Title: Os01g0250900 protein (Os01g0250900), Oryza sativa [Q5NBD6]

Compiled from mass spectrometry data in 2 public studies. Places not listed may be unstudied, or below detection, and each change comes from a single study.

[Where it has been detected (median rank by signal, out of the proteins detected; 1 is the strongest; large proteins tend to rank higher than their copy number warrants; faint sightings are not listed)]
shoot; no. 1800 of 4300 (1 study)
shoot (Oryza sativa with Rhizoctonia solani); no. 1900 of 4300 (1 study)
seedling; no. 2100 of 4200 (1 study)